**Gallus gallus AGRN (Agrin) [P31696]**

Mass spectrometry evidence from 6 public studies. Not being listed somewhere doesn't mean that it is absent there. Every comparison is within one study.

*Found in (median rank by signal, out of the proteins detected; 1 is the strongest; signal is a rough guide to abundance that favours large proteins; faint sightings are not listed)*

- egg vitelline membrane	rank 53 of 120 (1 study)
- bursa of Fabricius (Gallus gallus with Reticuloendotheliosis virus)	rank 1400 of 5600 (1 study)
- brain	rank 1700 of 6300 (1 study)
- midbrain	rank 2600 of 5800 (1 study)
- liver	rank 2900 of 5300 (1 study)

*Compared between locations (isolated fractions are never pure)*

- migrasomes (collagen) vs cell body — Gallus gallus embryo cells — 2.6-fold higher (n=3)
- migrasomes (trypsin) vs cell body — Gallus gallus embryo cells — 2.3-fold higher (n=2)